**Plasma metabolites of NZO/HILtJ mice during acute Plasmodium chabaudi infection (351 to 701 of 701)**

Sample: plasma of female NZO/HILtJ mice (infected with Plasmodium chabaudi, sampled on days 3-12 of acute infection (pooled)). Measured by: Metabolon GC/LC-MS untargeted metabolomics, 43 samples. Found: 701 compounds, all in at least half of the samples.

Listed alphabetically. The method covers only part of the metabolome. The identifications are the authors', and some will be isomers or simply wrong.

* Hercynine (tentative)
* Hexadecanedioic acid
* Hexanoylglycine
* HexCer 18:1;O2/16:0
* HexCer 18:1;O2/18:0
* HexCer 18:1;O2/24:1 (tentative)
* HexCer 38:1;O2 (tentative)
* HexCer 41:2;O2 (tentative)
* Histidine
* Homocitrulline
* Homostachydrine (tentative)
* Homovanillic acid sulfate
* Hydantoin-5-propionic acid
* Hydroquinone sulfate
* Hydroxyasparagine (tentative)
* Hypotaurine
* Imidazoleacetic acid
* Imidazolelactic acid
* Imidazolepropionic acid
* Iminodiacetic acid
* IMP
* Indole-3-carboxaldehyde
* Indole-3-carboxylic acid
* Indoleacetic acid
* Indoleacetylcarnitine (tentative)
* Indoleacetylglycine
* Indoleacrylic acid
* Indolelactic acid
* Indolepropionic acid
* Indolepropionylglycine
* Indoxyl sulfate
* Inosine
* Isocaproylglycine
* Isocitric lactone
* Isoleucine
* Isovaleric acid
* Isovalerylglycine
* Itaconic acid
* Kynurenic acid
* Kynurenine
* LacCer 18:1;O2/16:0
* Lactic acid
* Leucine
* Linoleic acid
* Linoleoyl ethanolamide
* LPC 16:0
* LPC 16:0 (tentative)
* LPC 16:1 (tentative)
* LPC 18:0
* LPC 18:1
* LPC 18:2
* LPC 18:3 (tentative)
* LPC 20:4 (tentative)
* LPC 24:0
* LPC P-16:0 (tentative)
* LPE 16:0
* LPE 18:0
* LPE 18:0 (tentative)
* LPE 18:1
* LPE 18:2 (tentative)
* LPE 20:4 (tentative)
* LPE P-16:0 (tentative)
* LPE P-18:0 (tentative)
* LPE P-18:1 (tentative)
* LPG 16:0 (tentative)
* LPG 18:1 (tentative)
* LPG 18:2 (tentative)
* LPI 16:0
* LPI 18:0
* LPI 18:1
* LPI 18:2 (tentative)
* LPI 20:4 (tentative)
* Lysine
* Maleic acid
* Malic acid
* Malonic acid
* Mannitol or Sorbitol
* Mannonic acid (tentative)
* Mannose
* Methionine
* Methionine sulfone
* Methionine sulfoxide
* Methyl glucopyranoside
* Methyl indole-3-acetate
* Methylmalonic acid
* Methylsuccinic acid
* MG 14:0
* MG 16:0
* MG 16:1 (tentative)
* MG 17:1 (tentative)
* MG 18:1
* MG 18:2
* MG 18:3
* MG 20:2
* MG 20:2 (tentative)
* MG 20:3
* MG 20:4
* MG 22:6
* MG 22:6 (tentative)
* myo-Inositol
* Myristic acid
* N,N,N-Trimethyl-5-aminovaleric acid
* N,N,N-Trimethyl-alanylproline betaine
* N-Acetyl-1-methylhistidine (tentative)
* N-Acetyl-2-aminooctanoic acid (tentative)
* N-Acetyl-3-methylhistidine (tentative)
* N-Acetyl-beta-alanine
* N-Acetylalanine
* N-Acetylarginine
* N-Acetylasparagine
* N-Acetylaspartic acid
* N-Acetylaspartylglutamic acid
* N-Acetylcitrulline
* N-Acetylglucosamine or N-Acetylgalactosamine
* N-Acetylglutamic acid
* N-Acetylglutamine
* N-Acetylglycine
* N-Acetylhistidine
* N-Acetylhomocitrulline
* N-Acetylisoleucine
* N-Acetylisoputreanine (tentative)
* N-Acetylkynurenine
* N-Acetylleucine
* N-Acetylmethionine
* N-Acetylneuraminic acid
* N-Acetylphenylalanine
* N-Acetylputrescine
* N-Acetylserine
* N-Acetyltaurine
* N-Acetylthreonine
* N-Acetyltryptophan
* N-Acetyltyrosine
* N-Acetylvaline
* N-delta-Acetylornithine
* N-Formylanthranilic acid
* N-Formylmethionine
* N-Formylphenylalanine
* N-Glycolylneuraminic acid
* N-Linoleoyltaurine (tentative)
* N-Methylpipecolic acid
* N-Methylproline
* N-Monomethylarginine
* N-Octanoylglycine
* N-Oleoyltaurine
* N-Palmitoyltaurine
* N-Stearoyltaurine
* N1-Acetylspermidine
* N1-Methyl-2-pyridone-5-carboxamide
* N2,N2-Dimethylguanosine
* N2,N5-Diacetylornithine
* N2,N6-Diacetyllysine
* N4-Acetylcytidine
* N6,N6,N6-Trimethyllysine
* N6,N6-Dimethyllysine
* N6-Acetyllysine
* N6-Carbamoylthreonyladenosine
* N6-Methyllysine
* N6-Succinyladenosine
* Nicotinamide
* Nicotinamide N-oxide
* Nicotinamide riboside
* Nicotinic acid riboside
* Nonadecanedioic acid
* Nonadecanoic acid
* O-Sulfotyrosine
* Octadecadienedioic acid (tentative)
* Octadecanedioic acid
* Octadecenedioic acid (tentative)
* Oleic acid or Vaccenic acid
* Oleoyl ethanolamide
* Ornithine
* Orotic acid
* Orotidine
* Palmitic acid
* Palmitoleic acid
* Palmitoyl ethanolamide
* Pantothenic acid
* PC 14:0/16:0
* PC 14:0/20:4 (tentative)
* PC 16:0/16:0
* PC 16:0/16:1 (tentative)
* PC 16:0/18:0
* PC 16:0/18:1
* PC 16:0/18:2
* PC 16:0/18:3 (tentative)
* PC 16:0/20:4
* PC 16:0/22:6
* PC 16:1/18:2 (tentative)
* PC 16:1/18:3 (tentative)
* PC 18:0/18:1
* PC 18:0/18:2 (tentative)
* PC 18:0/20:4
* PC 18:0/22:6
* PC 18:1/18:2 (tentative)
* PC 18:1/22:6 (tentative)
* PC 18:2/18:2
* PC 18:2/18:3 (tentative)
* PC 18:2/20:4 (tentative)
* PC P-16:0/16:0 (tentative)
* PC P-16:0/18:1 (tentative)
* PC P-16:0/18:2 (tentative)
* PC P-16:0/20:4 (tentative)
* PE 16:0/16:0 (tentative)
* PE 16:0/18:1
* PE 16:0/18:2
* PE 16:0/20:4 (tentative)
* PE 16:0/22:6 (tentative)
* PE 18:0/18:1
* PE 18:0/18:2 (tentative)
* PE 18:0/20:4
* PE 18:0/22:6 (tentative)
* PE 18:1/18:2 (tentative)
* PE 18:1/20:4 (tentative)
* PE 18:1/22:6 (tentative)
* PE 18:2/18:2 (tentative)
* PE 18:2/20:4 (tentative)
* PE P-16:0/18:1 (tentative)
* PE P-16:0/18:2 (tentative)
* PE P-16:0/20:4 (tentative)
* PE P-18:0/18:2 (tentative)
* PE P-18:0/20:4 (tentative)
* Pentadecanoic acid
* PG 18:0/18:1
* Phenol glucuronide
* Phenol sulfate
* Phenylacetic acid
* Phenylacetylcarnitine
* Phenylacetylglutamine
* Phenylacetylglycine
* Phenylalanine
* Phenyllactic acid
* Phenylpyruvic acid
* Phosphate
* Phosphocholine
* Phosphoethanolamine
* PI 16:0/18:1 (tentative)
* PI 16:0/18:2
* PI 16:0/20:4 (tentative)
* PI 18:0/18:2
* PI 18:0/20:4
* PI 18:1/20:4 (tentative)
* Picolinic acid
* Pimelic acid
* Pimeloylcarnitine or 3-Methyladipoylcarnitine
* Pipecolic acid
* Pro-Hyp-Pro
* Proline
* Propionylglycine
* Pseudouridine
* Putrescine
* Pyridoxal
* Pyridoxamine
* Pyroglutamic acid
* Pyroglutamine (tentative)
* Pyrraline
* Pyruvic acid
* Quinic acid
* Quinolinic acid
* Retinal
* Retinol
* Ribitol
* Riboflavin
* Ribonic acid
* Ribulonic acid or Xylulonic acid (tentative)
* S-Adenosylhomocysteine
* S-Methylcysteine
* S-Methylglutathione
* S-Sulfocysteine
* Salicylic acid
* Salicyluric acid
* Sarcosine
* Sebacic acid
* Serine
* Serotonin
* SM 18:0;O2/16:0 (tentative)
* SM 18:0;O2/22:0 (tentative)
* SM 18:1;O2/16:0;O (tentative)
* SM 18:1;O2/18:0
* SM 18:1;O2/20:2 or SM 18:2;O2/20:1 or SM 16:1;O2/22:2 (tentative)
* SM 18:1;O2/22:0 (tentative)
* SM 18:1;O2/23:0 (tentative)
* SM 18:1;O2/24:0
* SM 18:2;O2/18:1 (tentative)
* SM 18:2;O2/23:1 (tentative)
* SM 18:2;O2/24:2 (tentative)
* SM 31:1;O2 (tentative)
* SM 32:1;O2 (tentative)
* SM 32:2;O2 (tentative)
* SM 33:1;O2 (tentative)
* SM 34:1;O2
* SM 34:2;O2 (tentative)
* SM 35:1;O2
* SM 36:0;O2 (tentative)
* SM 36:2;O2
* SM 37:1;O2 (tentative)
* SM 38:0;O2 (tentative)
* SM 38:1;O2 (tentative)
* SM 38:2;O2 (tentative)
* SM 39:1;O2 (tentative)
* SM 39:2;O2 (tentative)
* SM 40:2;O2 (tentative)
* SM 40:3;O2 (tentative)
* SM 41:2;O2 (tentative)
* SM 42:2;O2 (tentative)
* SM 42:3;O2 (tentative)
* SM 43:1;O2 (tentative)
* Spermidine
* Sphingadienine
* Sphinganine
* Sphinganine 1-phosphate
* Sphingosine
* Sphingosine 1-phosphate
* Stachydrine
* Stearic acid
* Stearidonic acid
* Stearoyl ethanolamide
* Suberic acid
* Succinic acid
* Sulfate (tentative)
* Taurine
* Taurocholic acid
* Taurohyodeoxycholic acid
* Tauromuricholic acid
* Tetradecadienedioic acid (tentative)
* Tetradecanedioic acid
* Thiamine
* Thioproline
* Threonic acid
* Threonine
* Thymidine
* Thymine
* Thyroxine
* Tiglylcarnitine
* Tiglylglycine
* trans-4-Hydroxyproline
* Trigonelline
* Trimethylamine N-oxide
* Tryptophan
* Tyrosine
* Undecanedioic acid
* Uracil
* Urea
* Uric acid
* Uridine
* Ursocholic acid
* Ursodeoxycholic acid
* Valerylglycine
* Valine
* Xanthosine
* Xanthurenic acid
* Xylose